**JCHAIN (Joining chain of multimeric IgA and IgM), Canis lupus [A0A5F4D9G5]**

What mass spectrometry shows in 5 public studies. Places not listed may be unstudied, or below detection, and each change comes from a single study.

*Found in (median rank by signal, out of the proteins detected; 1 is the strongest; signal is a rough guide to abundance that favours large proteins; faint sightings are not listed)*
* cerebrospinal fluid	no. 100 of 1000 (1 study)
* blood plasma	no. 58 of 220 (1 study)
* mammary tumor	no. 300 of 2000 (1 study)

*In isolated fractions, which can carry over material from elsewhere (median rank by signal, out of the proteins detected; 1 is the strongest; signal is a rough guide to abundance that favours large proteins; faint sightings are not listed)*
* distal colon, mucus	no. 22 of 3600 (1 study)
* blood serum, depleted of abundant proteins	no. 16 of 370 (1 study)
* cerebrospinal fluid, SEC fraction 4	no. 32 of 1100 (1 study)
* cecum, mucus	no. 54 of 2700 (1 study)
* cerebrospinal fluid, SEC fraction 5	no. 45 of 1200 (1 study)
* proximal colon, mucus	no. 78 of 3200 (1 study)
* duodenum, mucus	no. 140 of 3300 (1 study)
* cerebrospinal fluid, depleted of abundant proteins	no. 93 of 1100 (1 study)
* cerebrospinal fluid, extracellular vesicles	no. 160 of 1300 (1 study)
* ileum, mucus	no. 360 of 3100 (1 study)
* jejunum, mucus	no. 590 of 3500 (1 study)

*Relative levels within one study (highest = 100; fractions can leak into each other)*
* fractions of cerebrospinal fluid: SEC fraction 4 100, SEC fraction 5 43, depleted of abundant proteins 32, whole 20, down to extracellular vesicles 8

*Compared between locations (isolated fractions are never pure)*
* SEC fraction 3 (EV-enriched) vs intact CSF [pooled cerebrospinal fluid from dogs]: 2.5-fold lower (n=3)
* SEC fraction 3 vs SEC fraction 4 [pooled cerebrospinal fluid from dogs]: 15-fold lower (n=3)
* SEC fraction 3 vs SEC fraction 5 [pooled cerebrospinal fluid from dogs]: 6.8-fold lower (n=3)